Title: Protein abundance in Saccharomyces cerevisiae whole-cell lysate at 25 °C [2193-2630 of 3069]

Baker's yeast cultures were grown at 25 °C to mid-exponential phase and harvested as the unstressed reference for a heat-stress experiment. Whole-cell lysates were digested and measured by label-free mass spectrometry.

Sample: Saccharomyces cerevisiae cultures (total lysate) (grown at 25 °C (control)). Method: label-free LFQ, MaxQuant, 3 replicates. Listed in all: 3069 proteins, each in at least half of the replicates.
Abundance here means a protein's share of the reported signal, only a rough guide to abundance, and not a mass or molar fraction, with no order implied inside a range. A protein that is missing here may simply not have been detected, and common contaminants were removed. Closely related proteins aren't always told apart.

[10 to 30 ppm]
  Glucan endo-1,3-beta-D-glucosidase 2 (ACF2) [Q12168]
  GTP:AMP phosphotransferase, mitochondrial (ADK2) [P26364]
  Altered inheritance of mitochondria protein 21 (AIM21) [P40563]
  Nuclear fusion protein BIK1 (BIK1) [P11709]
  Citrate synthase, peroxisomal (CIT2) [P08679]
  2',3'-cyclic-nucleotide 3'-phosphodiesterase (CPD1) [P53314]
  DNA polymerase epsilon subunit B (DPB2) [P24482]
  Diphthine--ammonia ligase (DPH6) [Q12429]
  Phospholipid-transporting ATPase DRS2 (DRS2) [P39524]
  Protein ECM30 (ECM30) [Q06673]
  Factor arrest protein 8 (FAR8) [Q05040]
  Protein FMP52, mitochondrial (FMP52) [P40008]
  Glycerol uptake/efflux facilitator protein (FPS1) [P23900]
  Uroporphyrinogen-III synthase (HEM4) [P06174]
  U3 small nucleolar ribonucleoprotein protein IMP3 (IMP3) [P32899]
  N-alpha-acetyltransferase 30 (MAK3) [Q03503]
  Mitochondrial intermembrane space cysteine motif-containing protein MIX14 (MIX14) [Q04341]
  Nuclear control of ATPase protein 2 (NCA2) [Q12374]
  Ubiquitin thioesterase OTU1 (OTU1) [P43558]
  Regulatory protein PHO2 (PHO2) [P07269]
  Phosducin-like protein 2 (PLP2) [Q12017]
  Pre-mRNA-splicing factor 18 (PRP18) [P33411]
  Protein phosphatase 2C homolog 4 (PTC4) [P38089]
  RNA end formation protein 2 (REF2) [P42073]
  mRNA 3'-end-processing protein RNA15 (RNA15) [P25299]
  DNA-directed RNA polymerases I, II, and III subunit RPABC5 (RPB10) [P22139]
  Exocyst complex component SEC6 (SEC6) [P32844]
  SNF1 protein kinase subunit beta-1 (SIP1) [P32578]
  Protein SMY2 (SMY2) [P32909]
  Mediator of RNA polymerase II transcription subunit 22 (SRB6) [P32570]
  Protein SVP26 (SVP26) [P38869]
  Protein SYG1 (SYG1) [P40528]
  Alpha N-terminal protein methyltransferase 1 (TAE1) [P38340]
  General transcription and DNA repair factor IIH subunit TFB6 (TFB6) [Q08816]
  DNA topoisomerase 1 (TOP1) [P04786]
  Pre-mRNA-splicing factor URN1 (URN1) [Q06525]
  Vacuolar import and degradation protein 22 (VID22) [Q05934]
  Vacuolar protein-sorting-associated protein 24 (VPS24) [P36095]
  Vacuolar protein sorting-associated protein 52 (VPS52) [P39904]
  Uncharacterized RNA-binding protein YGR250C (YGR250C) [P53316]

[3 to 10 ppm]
  Aspartate aminotransferase, mitochondrial (AAT1) [Q01802]
  ARS-binding factor 2, mitochondrial (ABF2) [Q02486]
  Aminodeoxychorismate synthase (ABZ1) [P37254]
  Aminodeoxychorismate lyase (ABZ2) [Q03266]
  Alcohol dehydrogenase 4 (ADH4) [P10127]
  Probable ATP-dependent permease (ADP1) [P25371]
  ADP-ribosylation factor GTPase-activating protein effector protein 2 (AGE2) [P40529]
  Probable proline--tRNA ligase, mitochondrial (AIM10) [P39965]
  Altered inheritance of mitochondria protein 18, mitochondrial (AIM18) [P38884]
  Altered inheritance of mitochondria protein 24, mitochondrial (AIM24) [P47127]
  Altered inheritance of mitochondria protein 3 (AIM3) [P38266]
  Alpha-1,2-mannosyltransferase ALG9 (ALG9) [P53868]
  Magnesium transporter ALR1 (ALR1) [Q08269]
  AP-1 complex subunit mu-1-I (APM1) [Q00776]
  Probable NADPH:adrenodoxin oxidoreductase, mitochondrial (ARH1) [P48360]
  Activator of SKN7 protein 10 (ASK10) [P48361]
  Protein AST2 (AST2) [P39945]
  Alcohol O-acetyltransferase 1 (ATF1) [P40353]
  Autophagy-related protein 19 (ATG19) [P35193]
  Autophagy-related protein 3 (ATG3) [P40344]
  Autophagy-related protein 40 (ATG40) [Q99325]
  Protein ATP12, mitochondrial (ATP12) [P22135]
  ATPase synthesis protein 25, mitochondrial (ATP25) [Q03153]
  Inositol phosphorylceramide synthase catalytic subunit AUR1 (AUR1) [P36107]
  Vacuolar amino acid transporter 1 (AVT1) [P47082]
  Vacuolar amino acid transporter 7 (AVT7) [P40501]
  Mitochondrial chaperone BCS1 (BCS1) [P32839]
  Transcription factor TFIIIB component B'' (BDP1) [P46678]
  Protein transport protein BET1 (BET1) [P22804]
  Geranylgeranyl transferase type-2 subunit alpha (BET4) [Q00618]
  Biotin synthase, mitochondrial (BIO2) [P32451]
  Protein BMH2 (BMH2) [P34730]
  25S rRNA (uridine(2843)-N(3))-methyltransferase (BMT6) [Q12291]
  3-hydroxyanthranilate 3,4-dioxygenase (BNA1) [P47096]
  Nucleus export protein BRL1 (BRL1) [P38770]
  Condensin complex subunit 2 (BRN1) [P38170]
  Bud site selection protein 14 (BUD14) [P27637]
  Bud site selection protein 7 (BUD7) [Q08754]
  Ubiquitin ligase-binding protein BUL2 (BUL2) [Q03758]
  Bax inhibitor 1 (BXI1) [P48558]
  Nuclear cap-binding protein subunit 2 (CBC2) [Q08920]
  Centromere DNA-binding protein complex CBF3 subunit A (CBF2) [P32504]
  Cytochrome B pre-mRNA-processing protein 2 (CBP2) [P03874]
  Cyclin CCL1 (CCL1) [P37366]
  Translation initiation factor eIF2 assembly protein (CDC123) [Q05791]
  Cell division control protein 31 (CDC31) [P06704]
  Cell division control protein 42 (CDC42) [P19073]
  Thymidylate kinase (CDC8) [P00572]
  Chitin synthase 3 (CHS3) [P29465]
  Pre-mRNA-splicing factor CLF1 (CLF1) [Q12309]
  mRNA cleavage and polyadenylation factor CLP1 (CLP1) [Q08685]
  Cytochrome c oxidase assembly factor 1 (COA1) [P40452]
  Conserved oligomeric Golgi complex subunit 1 (COG1) [P53079]
  Conserved oligomeric Golgi complex subunit 5 (COG5) [P53951]
  Conserved oligomeric Golgi complex subunit 7 (COG7) [P53195]
  Ubiquinone biosynthesis protein COQ9, mitochondrial (COQ9) [Q05779]
  Cytochrome c oxidase assembly protein COX11, mitochondrial (COX11) [P19516]
  Peptidyl-prolyl cis-trans isomerase B (CPR2) [P23285]
  Probable S-adenosylmethionine-dependent methyltransferase CRG1 (CRG1) [P38892]
  Transcriptional regulator CRZ1 (CRZ1) [P53968]
  Mannosyl phosphorylinositol ceramide synthase regulatory protein CSG2 (CSG2) [P35206]
  Cullin-3 (CUL3) [P53202]
  Cold sensitive U2 snRNA suppressor 1 (CUS1) [Q02554]
  Cytokinesis protein 3 (CYK3) [Q07533]
  Holocytochrome-c1 synthase (CYT2) [Q00873]
  DASH complex subunit DAM1 (DAM1) [P53267]
  ATP-dependent RNA helicase DBP1 (DBP1) [P24784]
  Sister chromatid cohesion protein DCC1 (DCC1) [P25559]
  Phosphatase DCR2 (DCR2) [Q05924]
  Transcriptional regulatory protein DEP1 (DEP1) [P31385]
  DOA4-independent degradation protein 4 (DID4) [P36108]
  Protein DOM34 (DOM34) [P33309]
  Protein DOS2 (DOS2) [P54858]
  Protein DSS4 (DSS4) [P32601]
  Chromatin modification-related protein EAF7 (EAF7) [P53911]
  Glutathione S-transferase omega-like 2 (ECM4) [P36156]
  Protein-lysine N-methyltransferase EFM4 (EFM4) [P40516]
  Siderophore iron transporter ENB1 (ENB1) [Q08299]
  Enhancer of polycomb-like protein 1 (EPL1) [P43572]
  Lanosterol synthase ERG7 (ERG7) [P38604]
  Pre-rRNA-processing protein ESF2 (ESF2) [P53743]
  Low-affinity Fe(2+) transport protein (FET4) [P40988]
  Fork head protein homolog 2 (FKH2) [P41813]
  Protein FMP25, mitochondrial (FMP25) [Q08023]
  N-acyl-phosphatidylethanolamine-hydrolyzing phospholipase D, mitochondrial (FMP30) [Q02883]
  Family of serine hydrolases 2 (FSH2) [Q05015]
  Nucleoside transporter FUN26 (FUN26) [P31381]
  Mitofusin FZO1 (FZO1) [P38297]
  Glycerophosphocholine phosphodiesterase GDE1 (GDE1) [Q02979]
  NADP-specific glutamate dehydrogenase 2 (GDH3) [P39708]
  GTPase-interacting component 2 (GIC2) [Q06648]
  Serine/threonine-protein kinase GIN4 (GIN4) [Q12263]
  Protein GIS4 (GIS4) [Q04233]
  mRNA export factor GLE1 (GLE1) [Q12315]
  Glycogenin-1 (GLG1) [P36143]
  Golgi SNAP receptor complex member 1 (GOS1) [P38736]
  N-acetylglucosaminyl-phosphatidylinositol de-N-acetylase (GPI12) [P23797]
  Phosphoglycerate mutase 2 (GPM2) [Q12008]
  Glycine--tRNA ligase 2 (GRS2) [Q06817]
  Glutaredoxin-8 (GRX8) [Q05926]
  Probable GTPase-activating protein GYL1 (GYL1) [Q04322]
  Histone acetyltransferase type B catalytic subunit (HAT1) [Q12341]
  Histone deacetylase HDA1 (HDA1) [P53973]
  Protein HIR2 (HIR2) [P32480]
  Histidinol-phosphatase (HIS2) [P38635]
  3-hydroxy-3-methylglutaryl-coenzyme A reductase 2 (HMG2) [P12684]
  Histone deacetylase HOS3 (HOS3) [Q02959]
  ERAD-associated E3 ubiquitin-protein ligase component HRD3 (HRD3) [Q05787]
  Heat shock transcription factor (HSF1) [P10961]
  Cell wall mannoprotein HSP150 (HSP150) [P32478]
  Homocysteine/cysteine synthase (HSU1) [Q12198]
  E3 ubiquitin-protein ligase HUL5 (HUL5) [P53119]
  Ino eighty subunit 1 (IES1) [P43579]
  Ino eighty subunit 2 (IES2) [P40154]
  Large ribosomal subunit protein bL19m (IMG1) [P25626]
  Large ribosomal subunit protein mL49 (IMG2) [P25642]
  Vacuolar membrane-associated protein IML1 (IML1) [P47170]
  Probable alcohol acetyltransferase (IMO32) [P53219]
  Vacuolar protein sorting-associated protein IST1 (IST1) [P53843]
  Protein IVY1 (IVY1) [Q04934]
  Protein JSN1 (JSN1) [P47135]
  Probable serine/threonine-protein kinase KCC4 (KCC4) [P25389]
  Inositol hexakisphosphate kinase 1 (KCS1) [Q12494]
  Serine/threonine-protein kinase KIC1 (KIC1) [P38692]
  Serine/threonine-protein kinase KIN2 (KIN2) [P13186]
  Target of rapamycin complex 1 subunit KOG1 (KOG1) [P38873]
  Serine/threonine-protein kinase KSP1 (KSP1) [P38691]
  Clathrin adapter accessory protein LAA2 (LAA2) [P32788]
  Sphingoid long chain base kinase 5 (LCB5) [Q06147]
  Lipid droplet hydrolase 1 (LDH1) [P38139]
  60S ribosomal subunit assembly/export protein LOC1 (LOC1) [P43586]
  N-alpha-acetyltransferase 35, NatC auxiliary subunit (MAK10) [Q02197]
  GPI ethanolamine phosphate transferase 1 (MCD4) [P36051]
  Pheromone receptor transcription factor (MCM1) [P11746]
  ABC1 family protein MCP2 (MCP2) [Q06567]
  Malonyl CoA-acyl carrier protein transacylase, mitochondrial (MCT1) [Q12283]
  ATP-dependent permease MDL2, mitochondrial (MDL2) [P33311]
  Negative regulator of sporulation MDS3 (MDS3) [P53094]
  Mediator of RNA polymerase II transcription subunit 1 (MED1) [Q12321]
  Mediator of RNA polymerase II transcription subunit 6 (MED6) [P38782]
  Uroporphyrinogen-III C-methyltransferase (MET1) [P36150]
  Methylenetetrahydrofolate reductase 2 (MET13) [P53128]
  Adenylyl-sulfate kinase (MET14) [Q02196]
  Mitochondrial F-box protein MFB1 (MFB1) [Q04922]
  Protein MGA2 (MGA2) [P40578]
  MICOS complex subunit MIC19 (MIC19) [P43594]
  Transcriptional regulator MIT1 (MIT1) [P40002]
  Protein MLF3 (MLF3) [P32047]
  DNA mismatch repair protein MLH1 (MLH1) [P38920]
  Mitochondrial metal transporter 2 (MMT2) [Q08970]
  Putative endoplasmic reticulum mannosidase MNL2 (MNL2) [Q12205]
  Manganese resistance protein MNR2 (MNR2) [P35724]
  M-phase phosphoprotein 6 homolog (MPP6) [P53725]
  ATP-dependent RNA helicase MRH4, mitochondrial (MRH4) [P53166]
  Mannose 6-phosphate receptor-like protein 1 (MRL1) [Q06815]
  Small ribosomal subunit protein mS27 (MRP13) [P12686]
  Large ribosomal subunit protein uL23m (MRP20) [P32387]
  Small ribosomal subunit protein bS1m (MRP51) [Q02950]
  Large ribosomal subunit protein bL27m (MRP7) [P12687]
  Large ribosomal subunit protein mL46 (MRPL17) [P36528]
  Large ribosomal subunit protein mL58 (MRPL20) [P22354]
  Large ribosomal subunit protein bL28m (MRPL24) [P36525]
  Large ribosomal subunit protein bL31m (MRPL36) [P36531]
  Large ribosomal subunit protein uL29m (MRPL4) [P36517]
  Large ribosomal subunit protein mL53 (MRPL44) [P19956]
  Large ribosomal subunit protein bL21m (MRPL49) [P40858]
  Small ribosomal subunit protein uS12m (MRPS12) [P53732]
  Small ribosomal subunit protein bS16m (MRPS16) [Q02608]
  Small ribosomal subunit protein uS17m (MRPS17) [Q03246]
  Small ribosomal subunit protein uS5m (MRPS5) [P33759]
  Meiotic sister-chromatid recombination protein 3 (MSC3) [Q05812]
  Aspartate--tRNA ligase, mitochondrial (MSD1) [P15179]
  Histone-binding protein MSI1 (MSI1) [P13712]
  Branchpoint-bridging protein (MSL5) [Q12186]
  Zinc finger protein MSN4 (MSN4) [P33749]
  Protein MSS51, mitochondrial (MSS51) [P32335]
  Threonine--tRNA ligase, mitochondrial (MST1) [P07236]
  eRF1 methyltransferase catalytic subunit MTQ2 (MTQ2) [Q03920]
  mRNA transport regulator MTR2 (MTR2) [P34232]
  Splicing factor MUD2 (MUD2) [P36084]
  Myosin-1 (MYO1) [P08964]
  Mitochondrial zinc maintenance protein 1, mitochondrial (MZM1) [Q03429]
  Probable 26S proteasome regulatory subunit p27 (NAS2) [P40555]
  Non-classical export protein 2 (NCE102) [Q12207]
  Nucleoporin NDC1 (NDC1) [P32500]
  NifU-like protein, mitochondrial (NFU1) [P32860]
  Negative growth regulatory protein NGR1 (NGR1) [P32831]
  Na(+)/H(+) antiporter (NHA1) [Q99271]
  Nitrogen permease reactivator protein (NPR1) [P22211]
  Nicotinamide riboside kinase (NRK1) [P53915]
  Nucleoporin NUP157 (NUP157) [P40064]
  Nucleus-vacuole junction protein 2 (NVJ2) [Q06833]
  Tyrosine-protein phosphatase-like protein OCA2 (OCA2) [P53949]
  Oxidant-induced cell-cycle arrest protein 5 (OCA5) [P38738]
  Transcriptional repressor OPI1 (OPI1) [P21957]
  Protein OPI10 (OPI10) [Q08202]
  Phosphatidyl-N-methylethanolamine N-methyltransferase (OPI3) [P05375]
  Origin recognition complex subunit 4 (ORC4) [P54791]
  Origin recognition complex subunit 5 (ORC5) [P50874]
  Protein PBN1 (PBN1) [P25580]
  PAB1-binding protein 2 (PBP2) [P38151]
  NuA3 HAT complex component PDP3 (PDP3) [Q06188]
  ATP-dependent permease PDR12 (PDR12) [Q02785]
  Peflin (PEF1) [P53238]
  Vacuolar membrane protein PEP3 (PEP3) [P27801]
  Putative mitochondrial translation system component PET127 (PET127) [P32606]
  Peroxisomal ATPase PEX1 (PEX1) [P24004]
  Peroxisomal biogenesis factor 3 (PEX3) [P28795]
  Peroxisomal ATPase PEX6 (PEX6) [P33760]
  GPI mannosyltransferase 2 subunit PGA1 (PGA1) [P53896]
  Transcriptional regulatory protein PHO23 (PHO23) [P50947]
  Phosphate system positive regulatory protein PHO4 (PHO4) [P07270]
  Cyclin-dependent protein kinase PHO85 (PHO85) [P17157]
  Inorganic phosphate transporter PHO87 (PHO87) [P25360]
  Glutamine sensor PIB2 (PIB2) [P53191]
  Proteasome chaperone 4 (POC4) [Q12245]
  Ribonucleases P/MRP protein subunit POP1 (POP1) [P41812]
  RNases MRP/P 32.9 kDa subunit (POP4) [P38336]
  Ribonucleases P/MRP protein subunit POP6 (POP6) [P53218]
  Ribonucleases P/MRP protein subunit POP8 (POP8) [P38208]
  tRNA wybutosine-synthesizing protein 4 (PPM2) [Q08282]
  Serine/threonine-protein phosphatase PP-Z2 (PPZ2) [P33329]
  Proteasome subunit beta type-5 (PRE2) [P30656]
  Pre-mRNA-splicing factor ATP-dependent RNA helicase PRP22 (PRP22) [P24384]
  Pre-mRNA-splicing ATP-dependent RNA helicase PRP28 (PRP28) [P23394]
  Pre-mRNA-splicing factor PRP46 (PRP46) [Q12417]
  Phosphatidylserine decarboxylase proenzyme 1, mitochondrial (PSD1) [P39006]
  Serine/threonine-protein kinase PSK2 (PSK2) [Q08217]
  Tyrosine-protein phosphatase 3 (PTP3) [P40048]
  mRNA-binding protein PUF2 (PUF2) [Q12221]
  Protein PXR1 (PXR1) [P53335]
  Quinidine resistance protein 2 (QDR2) [P40474]
  DNA repair protein RAD50 (RAD50) [P12753]
  Trans-acting factor D (RAF1) [Q06891]
  Bud site selection protein RAX2 (RAX2) [Q12465]
  RNA polymerase II-associated protein RBA50 (RBA50) [Q04418]
  25S rRNA (cytosine(2278)-C(5))-methyltransferase (RCM1) [P53972]
  Protein RCR1 (RCR1) [P38212]
  DNA repair and recombination protein RDH54 (RDH54) [P38086]
  DNA-directed RNA polymerase III subunit RPC2 (RET1) [P22276]
  RNA exonuclease 4 (REX4) [Q08237]
  Serine/threonine-protein kinase RIM11/MSD1 (RIM11) [P38615]
  Serine/threonine-protein kinase RIM15 (RIM15) [P43565]
  Mitochondrial pyrimidine nucleotide transporter RIM2 (RIM2) [P38127]
  pH-response regulator protein palA/RIM20 (RIM20) [Q12033]
  Ribosomal lysine N-methyltransferase 3 (RKM3) [P38222]
  Sporulation protein RMD1 (RMD1) [Q03441]
  Sporulation protein RMD8 (RMD8) [P43620]
  DNA-directed RNA polymerase I subunit RPA12 (RPA12) [P32529]
  DNA-directed RNA polymerase II subunit RPB11 (RPB11) [P38902]
  DNA-directed RNA polymerase II subunit RPB7 (RPB7) [P34087]
  DNA damage-responsive transcriptional repressor RPH1 (RPH1) [P39956]
  Large ribosomal subunit protein eL32 (RPL32) [P38061]
  Small ribosomal subunit protein eS25A (RPS25A/RPS25B) [Q3E792]
  RQC trigger complex subunit RQT4 (RQT4) [P36119]
  Ribosomal RNA-processing protein 7 (RRP7) [P25368]
  Ribosome assembly 1 protein (RSA1) [Q08932]
  Ribosome assembly protein RSM22, mitochondrial (RSM22) [P36056]
  Restriction of telomere capping protein 5 (RTC5) [Q12108]
  Retrograde regulation protein 1 (RTG1) [P32607]
  Reticulon-like protein 2 (RTN2) [Q12443]
  RNA polymerase II assembly factor RTP1 (RTP1) [Q12751]
  RNA polymerase II subunit B1 CTD phosphatase RTR1 (RTR1) [P40084]
  Regulator of Ty1 transposition protein 102 (RTT102) [P53330]
  Regulator of Ty1 transposition protein 107 (RTT107) [P38850]
  GRIP domain-containing protein RUD3 (RUD3) [Q12234]
  Transcriptional regulatory protein RXT3 (RXT3) [Q07458]
  GTPase-activating protein SAC7 (SAC7) [P17121]
  SNF1-activating kinase 1 (SAK1) [P38990]
  Protein SAP1 (SAP1) [P39955]
  Sister chromatid cohesion protein 2 (SCC2) [Q04002]
  COMPASS component SDC1 (SDC1) [Q03323]
  Succinate dehydrogenase [ubiquinone] iron-sulfur subunit, mitochondrial (SDH2) [P21801]
  Guanine nucleotide-exchange factor SEC12 (SEC12) [P11655]
  Exocyst complex component SEC15 (SEC15) [P22224]
  Rab guanine nucleotide exchange factor SEC2 (SEC2) [P17065]
  Protein transport protein SEC20 (SEC20) [P28791]
  Protein transport protein SEC39 (SEC39) [Q12745]
  Eisosome protein SEG1 (SEG1) [Q04279]
  Histone-lysine N-methyltransferase, H3 lysine-4 specific (SET1) [P38827]
  SET domain-containing protein 3 (SET3) [P36124]
  Protein transport protein SFT2 (SFT2) [P38166]
  SAGA complex subunit SGF29 (SGF29) [P25554]
  NAD-dependent histone deacetylase SIR2 (SIR2) [P06700]
  Regulatory protein SIR3 (SIR3) [P06701]
  Inositol diphosphatase SIW14 (SIW14) [P53965]
  Suppressor of lethality of KEX2 GAS1 double null mutant protein 1 (SKG1) [P36169]
  Antiviral protein SKI8 (SKI8) [Q02793]
  Beta-glucan synthesis-associated protein SKN1 (SKN1) [P33336]
  Serine/threonine-protein kinase SKY1 (SKY1) [Q03656]
  Kinetochore protein SLK19 (SLK19) [Q08581]
  Protein SLM4 (SLM4) [P38247]
  Osmosensing histidine protein kinase SLN1 (SLN1) [P39928]
  Sigma-like sequence protein 1, mitochondrial (SLS1) [P42900]
  Structural maintenance of chromosomes protein 6 (SMC6) [Q12749]
  Small nuclear ribonucleoprotein Sm D1 (SMD1) [Q02260]
  Iron transporter SMF3 (SMF3) [Q12078]
  Kinesin-related protein SMY1 (SMY1) [P32364]
  SRP-independent targeting protein 1 (SND1) [Q04007]
  SWI/SNF chromatin-remodeling complex subunit SNF5 (SNF5) [P18480]
  Vacuolar-sorting protein SNF7 (SNF7) [P39929]
  U1 small nuclear ribonucleoprotein 70 kDa homolog (SNP1) [Q00916]
  U1 small nuclear ribonucleoprotein component SNU71 (SNU71) [P53207]
  Sorting nexin-3 (SNX3) [Q08826]
  DASH complex subunit SPC19 (SPC19) [Q03954]
  COMPASS component SPP1 (SPP1) [Q03012]
  Protein SPP41 (SPP41) [P38904]
  SAGA complex subunit SPT8 (SPT8) [P38915]
  Osmolarity two-component system protein SSK1 (SSK1) [Q07084]
  ERAD-associated E3 ubiquitin-protein ligase DOA10 (SSM4) [P40318]
  Protein STE50 (STE50) [P25344]
  V-type proton ATPase subunit a, Golgi isoform (STV1) [P37296]
  SWI/SNF chromatin-remodeling complex subunit SWI1 (SWI1) [P09547]
  Dolichyl-diphosphooligosaccharide--protein glycosyltransferase subunit SWP1 (SWP1) [Q02795]
  Arf guanine nucleotide exchange factor SYT1 (SYT1) [Q06836]
  Transcription initiation factor TFIID subunit 2 (TAF2) [P23255]
  Transcription initiation factor TFIID subunit 3 (TAF3) [Q12297]
  TPR repeat-containing protein associated with Hsp90 (TAH1) [P25638]
  Cell morphogenesis protein PAG1 (TAO3) [P40468]
  Serine/threonine-protein kinase TDA1 (TDA1) [Q03533]
  Protein TED1 (TED1) [P40533]
  Peroxisomal acyl-coenzyme A thioester hydrolase 1 (TES1) [P41903]
  Transcription initiation factor IIF subunit beta (TFG2) [P41896]
  Triacylglycerol lipase 5 (TGL5) [Q12043]
  Hydroxymethylpyrimidine/phosphomethylpyrimidine kinase THI20 (THI20) [Q08224]
  Thiamine biosynthetic bifunctional enzyme (THI6) [P41835]
  Protein THP3 (THP3) [Q12049]
  Eukaryotic translation initiation factor 1A (TIF11) [P38912]
  Protein transport protein TIP20 (TIP20) [P33891]
  Type 2A phosphatase activator TIP41 (TIP41) [Q12199]
  t-SNARE affecting a late Golgi compartment protein 2 (TLG2) [Q08144]
  Translation machinery-associated protein 17 (TMA17) [Q12513]
  Transcription initiation factor IIA subunit 2 (TOA2) [P32774]
  Uncharacterized protein TRE1 (TRE1) [Q08919]
  Poly(A) RNA polymerase protein 1 (TRF5) [P48561]
  tRNA:m(4)X modification enzyme TRM13 (TRM13) [Q12383]
  N-(5'-phosphoribosyl)anthranilate isomerase (TRP1) [P00912]
  Trafficking protein particle complex subunit 20 (TRS20) [P38334]
  Trafficking protein particle complex subunit 23 (TRS23) [Q03784]
  Pre-rRNA-processing protein TSR2 (TSR2) [Q06672]
  Transposon Ty1-JR2 Gag-Pol polyprotein (TY1B-JR2) [P47100]
  Adenylyltransferase and sulfurtransferase UBA4 (UBA4) [P38820]
  UBX domain-containing protein 5 (UBX5) [Q06682]
  Uridine nucleosidase (URH1) [Q04179]
  Ribosome biogenesis protein UTP30 (UTP30) [P36144]
  Small ribosomal subunit protein uS3m (VAR1) [P02381]
  Protein VHS2 (VHS2) [P40463]
  Vacuolar import and degradation protein 27 (VID27) [P40157]
  Protein virilizer (VIR1) [P53185]
  Vacuolar ATPase assembly integral membrane protein VPH2 (VPH2) [P32341]
  Vacuolar protein sorting-associated protein 17 (VPS17) [P32913]
  Vacuolar protein sorting-associated protein 27 (VPS27) [P40343]
  Vacuolar protein sorting-associated protein 41 (VPS41) [P38959]
  Vacuolar protein sorting-associated protein 45 (VPS45) [P38932]
  Vacuolar protein sorting-associated protein 54 (VPS54) [Q12071]
  Vacuolar protein sorting-associated protein 75 (VPS75) [P53853]
  Vacuolar protein sorting-associated protein VTA1 (VTA1) [Q06263]
  Protein WHI4 (WHI4) [Q07655]
  Cell wall integrity and stress response component 2 (WSC2) [P53832]
  Transcriptional modulator WTM2 (WTM2) [Q12206]
  DnaJ protein homolog XDJ1 (XDJ1) [P39102]
  Putative mitochondrial carnitine O-acetyltransferase (YAT1) [P80235]
  Carnitine O-acetyltransferase YAT2 (YAT2) [P40017]
  UPF0357 protein YCL012C (YCL012C) [Q8J0M4]
  Uncharacterized protein YDL144C (YDL144C) [Q07589]
  Uncharacterized protein YDL157C, mitochondrial (YDL157C) [Q12082]
  FAS1 domain-containing protein YDR262W (YDR262W) [Q12331]
  Sterol esterase 1 (YEH1) [Q07804]
  Sterol esterase 2 (YEH2) [Q07950]
  ATP-dependent kinase YFH7 (YFH7) [P43591]
  Uncharacterized protein YFR018C (YFR018C) [P43599]
  Uncharacterized protein YGL041W-A, mitochondrial (YGL041W-A) [P0C5N3]
  Uncharacterized protein YGL082W (YGL082W) [P53155]
  Uncharacterized protein YGR111W (YGR111W) [P53265]
  Uncharacterized protein YGR117C (YGR117C) [P53270]
  Uncharacterized transporter YHL008C (YHL008C) [P38750]
  Uncharacterized membrane protein YHL071W (YHL017W) [P38745]
  Uncharacterized trans-sulfuration enzyme YHR112C (YHR112C) [P38716]
  TMEM14 protein homolog YJR085C (YJR085C) [P47131]
  CRAL-TRIO domain-containing protein YKL091C (YKL091C) [P33324]
  Uncharacterized transcriptional regulatory protein YLR278C (YLR278C) [Q05854]
  Uncharacterized protein YLR407W (YLR407W) [Q06070]
  Putative cystathionine gamma-synthase YML082W (YML082W) [Q04533]
  Asparagine synthetase domain-containing protein YML096W (YML096W) [Q04489]
  Uncharacterized protein YML119W (YML119W) [Q03208]
  Uncharacterized membrane protein YML131W (YML131W) [Q03102]
  Probable ADP-ribose 1''-phosphate phosphatase YML087W (YMR087W) [Q04299]
  Chromatin modification-related protein YNG2 (YNG2) [P38806]
  Uncharacterized protein YOL036W (YOL036W) [Q08206]
  dTTP/UTP pyrophosphatase (YOR111W) [Q99210]
  Serine/threonine-protein kinase YPK3 (YPK3) [P38070]
  WD repeat-containing protein YPL247C (YPL247C) [Q12523]
  Uncharacterized protein YPR063C (YPR063C) [Q12160]
  Aspartic proteinase yapsin-7 (YPS7) [Q06325]
  Protein YSC84 (YSC84) [P32793]
  Probable 26S proteasome subunit YTA6 (YTA6) [P40328]
  Protein ZDS2 (ZDS2) [P54786]
  Mitochondrial protein import protein ZIM17 (ZIM17) [P42844]